== Protein abundance in the heart of Wistar-Kyoto (WKY) control rats [1-312 of 1872] ==

Heart muscle was sampled from lean Wistar-Kyoto rats, the healthy reference strain in a study of a rat model of heart failure with preserved ejection fraction. Proteins were quantified by TMTpro isobaric labelling and data-dependent acquisition mass spectrometry.

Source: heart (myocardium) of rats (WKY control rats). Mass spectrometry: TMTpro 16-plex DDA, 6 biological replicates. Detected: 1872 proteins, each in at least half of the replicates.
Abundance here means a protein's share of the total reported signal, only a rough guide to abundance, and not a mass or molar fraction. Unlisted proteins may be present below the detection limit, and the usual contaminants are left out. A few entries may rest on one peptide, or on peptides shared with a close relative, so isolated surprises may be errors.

gene name	accession	amount (%)
Myl2	P08733	6.2
Mb	Q9QZ76	4.7
Atp5pd	P31399	3.9
Atp5f1b	P10719	2.3
Mdh2	P04636	2.1
Cox5a	P11240	2.1
Myl3	P16409	2
Myh7	P02564	1.9
Hbb	P02091	1.8
Tnnt2	P50753	1.8
Hba1	P01946	1.8
Idh2	P56574	1.7
Tpm1	P04692	1.5
Slc25a4	Q05962	1.4
Ldhb	P42123	1.2
Alb	P02770	1.1
Acadl	P15650	1
Acta2	P62738	1
Ckm	P00564	0.98
Atp5f1a	P15999	0.89
Gapdh	P04797	0.86
Got1	P13221	0.84
Ckmt2	P09605	0.84
Atp5po	Q06647	0.82
Tpi1	P48500	0.79
Pgam2	P16290	0.78
Atp5mf	D3ZAF6	0.76
Hspd1	P63039	0.75
Cs	Q8VHF5	0.72
Cycs	P62898	0.68
Etfa	P13803	0.68
Myh6	P02563	0.64
Pdlim5	Q62920	0.62
Aldoa	P05065	0.61
Acaa2	P13437	0.59
Got2	P00507	0.57
Aco2	Q9ER34	0.57
Sod1	P07632	0.55
Smpx	Q925F0	0.53
Mt-co2	P00406	0.52
Pebp1	P31044	0.52
Hspa9	P48721	0.52
Tnni3	P23693	0.45
H2aj	A9UMV8	0.44
Ndufa5	Q63362	0.43
Atp2a2	P11507	0.42
Cryab	P23928	0.41
Cox5b	P12075	0.41
Ndufs6	P52504	0.41
Acat1	P17764	0.4
Aldh6a1	Q02253	0.4
Atp5me	P29419	0.4
Actn4	Q9QXQ0	0.38
Dlst	Q01205	0.38
Actb	P60711	0.37
Etfb	Q68FU3	0.36
Sdha	Q920L2	0.36
Tf	P12346	0.35
Gstm2	P08010	0.35
Aldh2	P11884	0.35
Ldha	P04642	0.34
Hadh	Q9WVK7	0.33
Mdh1	O88989	0.32
Ak1	P39069	0.31
Crip2	P36201	0.3
Ogdh	Q5XI78	0.3
H1-4	P15865	0.3
Sdhb	P21913	0.29
Cox6c2	P11951	0.28
Map4	Q5M7W5	0.28
Fabp3	P07483	0.27
Q00715	Q00715	0.27
P56571	P56571	0.27
Sptan1	P16086	0.27
Casq2	P51868	0.26
Hpx	P20059	0.26
Prdx3	Q9Z0V6	0.26
Apoa1	P04639	0.25
Uqcrq	Q7TQ16	0.25
Eno1	P04764	0.25
Mybpc3	P56741	0.23
Ndufa10	Q561S0	0.23
Myl6	Q64119	0.23
Hadha	Q64428	0.22
Idh3a	Q99NA5	0.22
Nme2	P19804	0.22
Hspa8	P63018	0.22
Lgals1	P11762	0.22
Prdx6	O35244	0.22
Cox4i1	P10888	0.21
Rplp1	P19944	0.21
Pdhb	P49432	0.21
Ywhae	P62260	0.21
Hspe1	P26772	0.2
Serpina1	P17475	0.2
Pgk1	P16617	0.2
Prdx1	Q63716	0.2
Ndufs1	Q66HF1	0.19
Eno3	P15429	0.19
Timm8a	Q9WVA1	0.19
Pygm	P09812	0.19
Vdac1	Q9Z2L0	0.18
Eci1	P23965	0.18
Hspb6	P97541	0.18
Prdx2	P35704	0.18
Suclg1	P13086	0.18
Rpl29	P25886	0.18
Des	P48675	0.18
Pkm	P11980	0.18
Ckb	P07335	0.18
Uqcrc2	P32551	0.17
Park7	O88767	0.17
Csrp3	P50463	0.17
Dld	Q6P6R2	0.17
Ndufs4	Q5XIF3	0.17
Prdx5	Q9R063	0.17
Dbi	P11030	0.16
Trdn	Q9QX75	0.16
Dlat	P08461	0.16
Cox6a2	P10817	0.16
Ttr	P02767	0.15
Hspb1	P42930	0.15
Hadhb	Q60587	0.15
P11517	P11517	0.15
Tuba4a	Q5XIF6	0.15
Pdia3	P11598	0.15
Orm1	P02764	0.15
A1i3	P14046	0.14
Pdha1	P26284	0.14
Fth1	P19132	0.14
Rps19	P17074	0.14
Glo1	Q6P7Q4	0.14
Afm	P36953	0.13
Igg-2a	P20760	0.13
Eci2	Q5XIC0	0.13
Ndrg2	Q8VBU2	0.13
Phb1	P67779	0.13
Hnrnpk	P61980	0.13
Anxa5	P14668	0.12
Uqcrc1	Q68FY0	0.12
Etfdh	Q6UPE1	0.12
Apoe	P02650	0.12
Vcl	P85972	0.12
Rnh1	P29315	0.12
Acsl1	P18163	0.12
Col1a1	P02454	0.12
Lum	P51886	0.12
Atp5pb	P19511	0.12
Hspb2	O35878	0.12
Acadm	P08503	0.12
Bsg	P26453	0.12
Acads	P15651	0.11
Gpi	Q6P6V0	0.11
Hspa5	P06761	0.11
Ech1	Q62651	0.11
Acadvl	P45953	0.11
Cltb	P08082	0.11
Echs1	P14604	0.11
Ociad1	Q5XIG4	0.11
Dcn	Q01129	0.11
Serpina3k	P05545	0.11
Prelp	Q9EQP5	0.11
Pgam1	P25113	0.11
C1qbp	O35796	0.1
Hint1	P62959	0.1
Fh	P14408	0.1
Coq9	Q68FT1	0.1
Oxct1	B2GV06	0.1
H4c2	P62804	0.1
Acot2	O55171	0.1
Hsd17b10	O70351	0.099
Tufm	P85834	0.099
Cavin1	P85125	0.099
P4hb	P04785	0.098
Cpt2	P18886	0.097
Uqcrfs1	P20788	0.096
Anxa6	P48037	0.096
Tagln2	Q5XFX0	0.095
Podxl	Q9WTQ2	0.095
Trim72	A0JPQ4	0.094
St13	P50503	0.094
Vapa	Q9Z270	0.094
Vim	P31000	0.093
Canx	P35565	0.09
Cdh2	Q9Z1Y3	0.089
Gyg1	O08730	0.089
Tpm4	P09495	0.087
Ddt	P80254	0.087
Serbp1	Q6AXS5	0.086
Itgb1	P49134	0.086
Mpc2	P38718	0.086
Cpt1b	Q63704	0.086
Hspb7	Q9QUK5	0.085
Hibadh	P29266	0.085
Akr1b1	P07943	0.085
Eef1a2	P62632	0.085
Hsp90ab1	P34058	0.084
Ak2	P29410	0.084
Fga	P06399	0.083
Cav1	P41350	0.083
Ndufv2	P19234	0.083
Gcsh	Q5I0P2	0.082
Bcat2	O35854	0.081
Immt	Q3KR86	0.08
Cd36	Q07969	0.08
Ak4	Q9WUS0	0.08
Hspb8	Q9EPX0	0.08
Ca1	B0BNN3	0.079
Sorbs2	O35413	0.079
Fau	P62864	0.078
Atp5pf	P21571	0.077
Atp5f1c	P35435	0.077
Gc	P04276	0.077
Cisd1	B0K020	0.075
Tubb4b	Q6P9T8	0.075
Pygb	P53534	0.075
Ahsg	P24090	0.074
Hmgb1	P63159	0.074
C3	P01026	0.074
Atp5if1	Q03344	0.074
Calm1	P0DP29	0.071
Vdac2	P81155	0.071
Phb2	Q5XIH7	0.07
Cox7a2	P35171	0.068
Lmna	P48679	0.068
A1m	Q63041	0.067
Calr	P18418	0.067
Selenbp1	Q8VIF7	0.067
Macrod1	Q8K4G6	0.066
Ndufa9	Q5BK63	0.066
Ppia	P10111	0.066
Fhl2	O35115	0.061
Synpo2	D4A702	0.061
Rap1a	P62836	0.061
Aprt	P36972	0.061
Opa1	Q2TA68	0.061
Lrpprc	Q5SGE0	0.06
Ndufs2	Q641Y2	0.06
Col1a2	P02466	0.06
Slc25a5	Q09073	0.06
Txn	P11232	0.059
Anp32a	P49911	0.058
Prkar1a	P09456	0.058
Rps25	P62853	0.057
Mapt	P19332	0.057
Gpx1	P04041	0.057
Actn1	Q9Z1P2	0.057
Gpd1	O35077	0.056
Cdv3	Q5XIM5	0.055
Hp	P06866	0.054
Timm13	P62076	0.054
Coq8a	Q5BJQ0	0.053
Rlc-a	P13832	0.053
H1-0	P43278	0.053
Ivd	P12007	0.053
Hrg	Q99PS8	0.052
Hprt1	P27605	0.051
Ube2n	Q9EQX9	0.051
H1-5	D3ZBN0	0.051
Psme1	Q63797	0.05
Fahd1	Q6AYQ8	0.05
Pdia6	Q63081	0.05
Hsdl2	Q4V8F9	0.05
Scp2	P11915	0.05
Rplp2	P02401	0.048
Gstp1	P04906	0.048
Plec	P30427	0.047
Cmpk1	Q4KM73	0.047
Stip1	O35814	0.047
Sod2	P07895	0.046
Mpc1	P63031	0.046
Jup	Q6P0K8	0.046
Eef2	P05197	0.045
Hnrnpd	Q9JJ54	0.045
Cfl1	P45592	0.045
Idh1	P41562	0.045
Atp5f1d	P35434	0.045
Fgg	P02680	0.045
Slc25a3	P16036	0.044
Pnpo	O88794	0.044
Nap1l4	Q5U2Z3	0.044
Gpc1	P35053	0.044
Sdhd	Q6PCT8	0.044
Nexn	Q9Z2J4	0.043
Timm44	O35094	0.043
Atp5f1e	P29418	0.042
Tagln	P31232	0.041
Pgm1	P38652	0.041
Cavin2	Q66H98	0.041
Fis1	P84817	0.041
Tfam	Q91ZW1	0.04
Ezr	P31977	0.04
Pcmt1	P22062	0.04
Ywhaz	P63102	0.04
Tmod1	P70567	0.04
Atp1a1	P06685	0.039
Serpina3n	P09006	0.038
Mt-atp8	P11608	0.038
Ehd1	Q641Z6	0.038
Pdlim1	P52944	0.037
Ctsd	P24268	0.037
Letm1	Q5XIN6	0.037
Mif	P30904	0.037
Capza2	Q3T1K5	0.037
Hsp90b1	Q66HD0	0.036
Dctn2	Q6AYH5	0.036
Ftl1	P02793	0.036
Pcca	P14882	0.035
Rad23b	Q4KMA2	0.035
Fgf1	P61149	0.034
Bckdha	P11960	0.034
Nampt	Q80Z29	0.034

Sarcomere proteins dominate the top of the list, with ventricular myosin light chains, cardiac troponins, tropomyosin and myosin heavy chains. Myoglobin and mitochondrial energy-metabolism proteins such as ATP synthase subunits, creatine kinases and TCA-cycle enzymes are also highly abundant. Haemoglobin and albumin come from blood retained in the tissue.